Title: uvrD2 ATP-dependent DNA helicase UvrD2, Mycobacterium tuberculosis

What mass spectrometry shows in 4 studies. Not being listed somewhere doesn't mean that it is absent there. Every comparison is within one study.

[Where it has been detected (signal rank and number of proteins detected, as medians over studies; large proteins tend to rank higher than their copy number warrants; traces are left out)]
- cultured cells | rank 1700 of 2600 (3 studies, 1600 to 1800)

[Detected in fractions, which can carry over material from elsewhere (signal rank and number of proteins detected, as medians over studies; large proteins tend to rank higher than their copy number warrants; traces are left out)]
- cultured cells, inner membrane domain | rank 170 of 570 (1 study)

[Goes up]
- Mycobacterium tuberculosis H37Ra cells grown in 7H9 medium with OADC | corramycin (0.125x MIC, 5 d) vs DMSO | 2.2x (n=4)